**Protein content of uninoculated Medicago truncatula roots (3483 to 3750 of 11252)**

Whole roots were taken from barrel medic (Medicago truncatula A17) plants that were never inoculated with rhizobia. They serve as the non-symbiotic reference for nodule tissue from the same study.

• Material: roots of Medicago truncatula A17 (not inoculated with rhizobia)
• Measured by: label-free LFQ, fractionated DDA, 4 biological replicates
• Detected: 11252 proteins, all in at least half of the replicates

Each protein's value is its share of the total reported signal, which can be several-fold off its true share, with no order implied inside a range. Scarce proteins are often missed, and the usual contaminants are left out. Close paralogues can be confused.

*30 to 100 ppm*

| id | protein name |
| --- | --- |
| 11405683 | Glyoxysomal malate dehydrogenase |
| 11405991 | Thioredoxin |
| 11406007 | UDP-glucosyltransferase family protein |
| 11406222 | 5-oxoprolinase |
| 11406664 | Glycosyltransferase |
| 11406731 | Uncharacterized protein |
| 11407325 | High mobility group (HMG)-box protein |
| 11407357 | Putative methylthioribose-1-phosphate isomerase-like domain-containing protein |
| 11407852 | Acyltransferase |
| 11408546 | Putative major facilitator superfamily |
| 11409001 | MLP3.9 protein |
| 11409421 | Disease resistance protein (CC-NBS-LRR class) family protein |
| 11409708 | Pyridine nucleotide-disulfide oxidoreductase domain protein |
| 11411392 | Histone chaperone domain CHZ protein |
| 11412166 | Putative ATPase, AAA-type, core, AAA-type ATPase domain-containing protein |
| 11412177 | NBS-LRR resistance protein |
| 11413056 | Abscisic acid receptor |
| 11413087 | Calcium-dependent kinase |
| 11413473 | Threonine endopeptidase |
| 11413494 | 1-aminocyclopropane-1-carboxylate oxidase |
| 11413655 | E2F/DP family winged-helix DNA-binding domain protein |
| 11413770 | UPF0496 plant-like protein |
| 11413905 | Calreticulin |
| 11413910 | Breast carcinoma amplified sequence 3 protein |
| 11414269 | Monothiol glutaredoxin-S16 protein |
| 11414771 | Prefoldin chaperone subunit family protein |
| 11415474 | Putative ribose-phosphate diphosphokinase |
| 11415778 | Cytochrome P450 family protein |
| 11415810 | Protease-associated PA |
| 11415837 | Phosphoinositide phospholipase C |
| 11416259 | Glutathione S-transferase, amino-terminal domain protein |
| 11416574 | Cytochrome P450 family 71 protein |
| 11416750 | ATP-binding ABC transporter |
| 11416981 | Orcinol O-methyltransferase |
| 11417417 | Putative transferase |
| 11417477 | DNA-directed RNA polymerase subunit |
| 11417619 | Peroxisomal ABC transporter |
| 11417860 | Fructan exohydrolase |
| 11418778 | Cyclin-dependent kinases regulatory subunit |
| 11418861 | Peroxidase |
| 11418924 | Nuclear pore complex protein |
| 11419607 | Protein YIPF |
| 11420553 | Heat shock transcription factor A3 |
| 11420904 | Hsp20/alpha crystallin family protein |
| 11422070 | Ribosomal protein S1 |
| 11422250 | Kunitz type trypsin inhibitor / miraculin |
| 11422523 | Peptidyl-prolyl cis-trans isomerase |
| 11422934 | Nuclear pore complex protein NUP1-like |
| 11423304 | NADP-dependent glyceraldehyde-3-phosphate dehydrogenase |
| 11423970 | Lipoxygenase |
| 11424192 | Cleavage and polyadenylation specificity factor |
| 11424546 | Papain family cysteine protease |
| 11424626 | Beta-(1,2)-xylosyltransferase |
| 11424636 | Exosome complex exonuclease RRP44 |
| 11424996 | RNA polymerase II transcriptional coactivator |
| 11426236 | DUF247 domain protein |
| 11426422 | Ribosomal L22e family protein |
| 11426600 | Peroxidase |
| 11427177 | Cyclin delta-3, putative |
| 11427581 | Elongation factor Ts, mitochondrial |
| 11427804 | DNA gyrase subunit B |
| 11428131 | Acidic endochitinase |
| 11428245 | Inositol-tetrakisphosphate 1-kinase |
| 11428800 | Glycosyltransferase |
| 11428918 | LRR receptor-like kinase |
| 11429265 | DNA gyrase subunit A |
| 11429316 | Folylpolyglutamate synthase |
| 11429389 | FeS assembly protein SufD |
| 11430595 | Phosphatase-like protein Mtc923 |
| 11430747 | Fructose-1,6-bisphosphatase, cytosolic-like protein |
| 11430919 | Carboxypeptidase |
| 11430941 | DEAD-box ATP-dependent RNA helicase-like protein |
| 11431787 | ARM repeat kinase family protein |
| 11432002 | Monomeric form sarcosine oxidase |
| 11432014 | Hydroxyproline-rich glycoprotein family protein |
| 11432293 | Seven transmembrane domain protein |
| 11432954 | Rhodanese/cell cycle control phosphatase superfamily protein |
| 11433121 | Kinase interacting (KIP1-like) family protein |
| 11433582 | Coatomer subunit zeta |
| 11433622 | Transmembrane protein, putative |
| 11433764 | AP-3 complex subunit beta |
| 11434031 | VHS domain plant protein |
| 11434901 | Polyribonucleotide nucleotidyltransferase |
| 11435184 | Gibberellin receptor GID1 |
| 11435704 | Mitogen-activated protein kinase |
| 11436301 | Glycoside hydrolase, family 17 |
| 11436494 | Arginine N-methyltransferase |
| 11437259 | Sucrose non-fermenting-like kinase 2 family protein |
| 11437567 | Microsomal signal peptidase 12 kDa protein |
| 11438869 | alpha-1,2-Mannosidase |
| 11438912 | LITAF-like zinc ribbon domain protein |
| 11439149 | Aldo/keto reductase family oxidoreductase |
| 11439568 | Glucan endo-1,3-beta-glucosidase-like protein |
| 11439989 | Putative mitochondrial carrier protein |
| 11440727 | Carboxypeptidase |
| 11440895 | RING-type E3 ubiquitin transferase |
| 11441148 | A49-like RNA polymerase I associated factor |
| 11441239 | Purple acid phosphatase |
| 11441469 | Pectinesterase |
| 11441662 | PPP4R2 protein |
| 11441786 | Phosphoglycerate kinase |
| 11442690 | Putative signal recognition particle, SRP54 subunit, Longin-like domain-containing protein |
| 11442920 | Fasciclin domain protein |
| 11443398 | Carbohydrate-binding X8 domain protein |
| 11443462 | Pmr5/Cas1p GDSL/SGNH-like acyl-esterase family protein |
| 11445266 | Putative ribosome recycling factor |
| 11445595 | Integral membrane HRF1 family protein |
| 11446405 | Import receptor subunit TOM20 |
| 11446682 | Flavonol synthase/flavanone 3-hydroxylase |
| 25479443 | Alpha/beta fold hydrolase |
| 25479730 | Chromosome condensation regulator RCC1 repeat protein |
| 25479840 | 2OG-Fe(II) oxygenase family oxidoreductase |
| 25481936 | Transmembrane protein, putative |
| 25482020 | Endo-1,4-beta-xylanase A-like protein |
| 25482029 | Putative S-adenosyl-L-methionine-dependent methyltransferase |
| 25482154 | Nuclear fusion defective protein, putative |
| 25482361 | ATP-dependent zinc metalloprotease FTSH protein |
| 25482615 | Anthranilate synthase component II |
| 25483116 | Pectate lyase |
| 25483215 | Beta-1,3-N-acetylglucosaminyltransferase family protein |
| 25484131 | ADP-ribosylation factor GTPase-activating protein AGD10 |
| 25484160 | Putative tetraspanin/Peripherin |
| 25484855 | Putative immunoglobulin E-set, protein-tyrosine phosphatase, phosphoglucan phosphatase DSP4 |
| 25485463 | Amino-acid permease BAT1-like protein |
| 25486096 | Extracellular dermal glycoprotein |
| 25486133 | Derlin |
| 25487273 | Calcium-binding EF-hand protein |
| 25487616 | Heat shock protein 70 (HSP70)-interacting protein, putative |
| 25487634 | Epoxide hydrolase-like protein |
| 25488112 | PP1/PP2A phosphatase pleiotropic regulator PRL1 |
| 25488136 | Uncharacterized protein |
| 25488143 | Uncharacterized protein |
| 25488588 | Disease resistance protein (CC-NBS-LRR class) family protein |
| 25490107 | Putative aminoacyltransferase, E1 ubiquitin-activating enzyme |
| 25490284 | Enoyl-CoA hydratase 2, peroxisomal protein |
| 25490810 | Putative phosphomethylpyrimidine synthase |
| 25492170 | Carboxylesterase |
| 25493428 | E3 ubiquitin-protein ligase UPL1-like protein |
| 25493462 | Pi-PLC X domain plant-like protein |
| 25493591 | Glutamate dehydrogenase |
| 25493662 | Putative DNA polymerase III, subunit gamma/ tau, replication factor C |
| 25493707 | PPR containing plant protein |
| 25494011 | DUF21 domain plant protein |
| 25494459 | UVR domain-containing protein |
| 25494460 | Histone deacetylase |
| 25495544 | Glycoside hydrolase family 81 protein |
| 25497195 | Gibberellin receptor GID1, putative |
| 25497283 | LRR receptor-like kinase family protein |
| 25497517 | Carboxypeptidase |
| 25497999 | Amino-terminal glutamine amidohydrolase |
| 25498939 | COP9 signalosome complex subunit-like protein |
| 25498984 | H/ACA ribonucleoprotein complex subunit |
| 25499324 | Histidyl-tRNA synthetase |
| 25500614 | Pyruvate dehydrogenase E1 component subunit alpha |
| 25500720 | Putative Rhodanese-like domain-containing protein |
| 25500908 | Calcium-dependent lipid-binding (CaLB domain) family protein |
| 25501669 | Catalytic/pyridoxal phosphate-binding protein |
| A0A072THU6 | Glutamine cyclotransferase |
| A0A072TNQ4 | Mechanosensitive ion channel protein MscS |
| A0A072TSG6 | 5-formyltetrahydrofolate cyclo-ligase |
| A0A072TYI2 | ABC transporter B family protein |
| A0A072U2X9 | Histidine biosynthesis hisIE protein |
| A0A072U5E1 | Plasma membrane ATPase |
| A0A072U930 | Major intrinsic protein (MIP) family transporter |
| A0A072UAH3 | 3,4-dihydroxy-2-butanone kinase, putative |
| A0A072UD69 | tRNA (guanine-N(7)-)-methyltransferase non-catalytic subunit |
| A0A072UKU4 | Plant/T7A14-6 protein |
| A0A072UMM2 | Kinesin-like protein |
| A0A072V0E8 | NADH-ubiquinone reductase complex 1 MLRQ subunit |
| A0A072V0U8 | Glycolipid transfer protein (GLTP) family protein |
| A0A072V3J4 | PHD finger and bromo-adjacent-like domain protein |
| A0A072VCM9 | AKAP7 25 RNA ligase-like domain protein |
| A0A072VI47 | Putative CAP Gly-rich domain-containing protein |
| A0A072VIW8 | Uncharacterized protein |
| A0A072VLQ3 | Hyoscyamine 6-dioxygenase-like protein |
| A0A072VLS8 | Ion channel pollux-like protein |
| A0A072VLU0 | Protein pelota homolog |
| A0A072VR82 | Nucleotidyltransferase |
| A0A072VSX4 | Macrophage erythroblast attacher-like protein |
| A0A072W108 | Cysteine-rich RLK (Receptor-like kinase) protein |
| A7UQT0 | Oligopeptide transporter OPT family protein |
| ALS1 | Acetolactate synthase |
| APY2 | Apyrase-like protein |
| B2MVQ1 | Putative small GTPase superfamily, P-loop containing nucleoside triphosphate hydrolase |
| B7FI42 | 26S proteasome non-ATPase regulatory subunit-like protein |
| B7FJE9 | Charged multivesicular body protein |
| B7FJZ5 | Inosine-uridine preferring nucleoside hydrolase |
| ftsz1 | Cell division FtsZ-like protein |
| G7I707 | TPX2 (Targeting protein for Xklp2) family protein |
| G7I9F1 | Protein phosphatase 2C family protein |
| G7IB84 | Myo28B1, putative |
| G7IFT8 | Cinnamoyl-CoA reductase |
| G7IG78 | Transmembrane protein, putative |
| G7IKX8 | Membrane protein type I, putative |
| G7IL66 | COP9 signalosome complex subunit 8 |
| G7IMH2 | Mov34/MPN/PAD-1 family protein |
| G7IP72 | Exosome complex exonuclease RRP41 |
| G7IQ31 | Phosphoglycolate phosphatase |
| G7IQG4 | Fungal proteinase A, aspartic proteinase superfamily protein |
| G7IRD1 | High affinity nitrate transporter 2.7 |
| G7IRQ5 | Serine/Threonine kinase family protein |
| G7IUH7 | Beta-galactosidase |
| G7IY62 | Uridine kinase |
| G7J0A6 | Phospholipid-transporting ATPase |
| G7J0C0 | Aminoalcoholphosphotransferase |
| G7J2Q7 | Putative NAD(P)H oxidase (H(2)O(2)-forming) |
| G7J351 | E3 ubiquitin-protein ligase RGLG2-like protein |
| G7J7Q5 | Inositol monophosphatase |
| G7J8L5 | Putative UTP--glucose-1-phosphate uridylyltransferase |
| G7J924 | Peroxidase |
| G7JHD0 | Glucose-1-phosphate adenylyltransferase |
| G7JLE4 | SNF1-related kinase regulatory subunit gamma 1 |
| G7JLL8 | Aspartyl/asparaginyl-tRNA synthetase family protein |
| G7JQY1 | HVA22-like protein |
| G7JSR5 | Putative ATPase, AAA-type, core, P-loop containing nucleoside triphosphate hydrolase |
| G7JSS8 | ABC transporter B family protein |
| G7JW95 | Ferredoxin--NADP reductase, chloroplastic |
| G7K5T4 | U1 small nuclear ribonucleoprotein |
| G7K5W0 | Putative cadmium-transporting ATPase |
| G7KG47 | ATP-dependent Clp protease |
| G7KRK0 | Eukaryotic aspartyl protease family protein |
| G7KRU8 | Dephospho-CoA kinase |
| G7KWY6 | FAD-dependent oxidoreductase |
| G7L7Y8 | Putative Foie gras liver health family 1 |
| G7L808 | Clathrin-binding protein |
| G7L912 | CASP carboxy-terminal protein |
| G7LJD0 | Plant/MCA23-20 protein |
| I3SNW0 | 3-beta-hydroxy-delta5-steroid dehydrogenase |
| LecRK1 | Lectin receptor kinase |
| MTR_0165s0060 | NADH dehydrogenase subunit 7, putative |
| MTR_0451s0010 | Cytochrome P450 family 71 protein |
| MTR_1g026075 | Calcium-dependent kinase family protein |
| MTR_1g066940 | E3 ubiquitin-protein ligase |
| MTR_1g117060 | Receptor Serine/Threonine kinase |
| MTR_2g048630 | Regulator of nonsense transcripts-like protein |
| MTR_3g009520 | UDP-glucosyltransferase, putative |
| MTR_3g014090 | E3 ubiquitin-protein ligase KEG |
| MTR_3g040440 | 2OG-Fe(II) oxygenase family oxidoreductase |
| MTR_3g063030 | Bis(5-adenosyl)-triphosphatase |
| MTR_3g069070 | Mannose-1-phosphate guanylyltransferase-like protein |
| MTR_3g098780 | Putative aminoacyltransferase, E1 ubiquitin-activating enzyme |
| MTR_3g462060 | Import receptor subunit TOM7-1 |
| MTR_4g014250 | BRCA1-A complex subunit abraxas-like protein, putative |
| MTR_4g024940 | Arginase family protein |
| MTR_4g095012 | LRR receptor-like kinase |
| MTR_4g098890 | Methyltransferase PMT14-like protein, putative |
| MTR_4g120030 | Putative UDP-glucuronate decarboxylase |
| MTR_5g075530 | Eukaryotic translation initiation factor 2 subunit beta |
| MTR_5g075710 | Putative KH domain containing protein, SPIN1 |
| MTR_5g078200 | Glucan endo-1,3-beta-glucosidase-like protein |
| MTR_5g090340 | Reticulon-like protein |
| MTR_5g093770 | GrpE protein homolog |
| MTR_6g023320 | Putative |
| MTR_6g029530 | Galactose-1-phosphate uridylyltransferase |
| MTR_6g048290 | PPPDE thiol peptidase family protein, putative |
| MTR_6g078860 | Post-GPI attachment to proteins factor 3 |
| MTR_7g068630 | Pre-mRNA splicing factor-like protein |
| MTR_7g081230 | Cysteine protease |
| MTR_7g093200 | Microsomal omega-3 fatty acid desaturase |
| MTR_7g102920 | Protein phosphatase 2A regulatory B subunit family protein |
| MTR_7g105100 | Alpha/beta fold hydrolase |
| MTR_7g110640 | Protein transport protein SEC23 |
| MTR_8g038990 | DNA-directed RNA polymerase subunit |
| MTR_8g063690 | AP-1 complex subunit gamma |
| MTR_8g094780 | CBS/octicosapeptide/phox/Bemp1 (PB1) domain protein |
| Q1SN03 | Mitogen-activated protein kinase |
| Q2HSV2 | Putative thioredoxin-like protein |
| SPP1 | Putative sucrose-phosphate phosphatase |